## Lysosomal acid glucosylceramidase (Gba) in Mus musculus

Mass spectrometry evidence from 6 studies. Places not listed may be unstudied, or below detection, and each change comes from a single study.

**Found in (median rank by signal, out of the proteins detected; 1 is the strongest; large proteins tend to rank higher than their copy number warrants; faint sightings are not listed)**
- paw skin	rank 590 of 6900 (2 studies, 550 to 630)
- C2C12 myotubes	rank 1000 of 3100 (2 studies, 580 to 1500)
- sciatic nerve	rank 3000 of 6800 (2 studies, 2900 to 3000)

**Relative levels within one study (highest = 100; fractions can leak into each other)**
- paw skin 100, dorsal root ganglion 19, dorsal spinal cord 13, sciatic nerve 12

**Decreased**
- DEN-induced tumor vs saline-treated liver — mitochondria isolated from liver of adult C3H/HeJ mice — 3.2× (n=8)
- DEN-induced tumor vs nontumor tissue of DEN-treated mice — mitochondria isolated from liver of adult C3H/HeJ mice — 1.7× (n=9)

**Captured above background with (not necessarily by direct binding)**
- FZD4-BioID pull-down vs GFP-BioID pull-down — streptavidin pull-downs of V5-FZD4-BioID from mouse bEnd.3 brain endothelial cells vs streptavidin pull-downs of GFP-BioID from mouse bEnd.3 brain endothelial cells — quantified only in FZD4 bait (n=2)